# aldehyde dehydrogenase (NAD(+)) (VIT_14s0066g01550) in Vitis vinifera

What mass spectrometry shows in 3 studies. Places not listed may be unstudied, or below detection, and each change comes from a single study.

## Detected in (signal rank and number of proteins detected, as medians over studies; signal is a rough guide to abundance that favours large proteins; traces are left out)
- berry mesocarp	rank 140 of 1400 (1 study)
- berry skin (Vitis vinifera with Vitis berlandieri with Vitis riparia)	rank 160 of 1000 (1 study)
- berry skin	rank 180 of 1000 (1 study)
- berry skin (Vitis vinifera with Vitis labrusca)	rank 260 of 820 (1 study)
- leaf petiole (Vitis vinifera with Grapevine red blotch virus)	rank 580 of 4000 (1 study)
- leaf petiole	rank 840 of 3900 (1 study)

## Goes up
- leaf petioles of field-grown Gamay grapevines; Grapevine red blotch virus infection vs non-infected: 1.8x (n=3)

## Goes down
- berry mesocarp of Niagara Rosada grapevine; veraison vs pre-veraison: 2.9x (n=3)
- berry mesocarp of Niagara Rosada grapevine; post-veraison vs pre-veraison: 7.1x (n=3)
- berry mesocarp of Niagara Rosada grapevine; post-veraison vs veraison: 2.3x (n=3)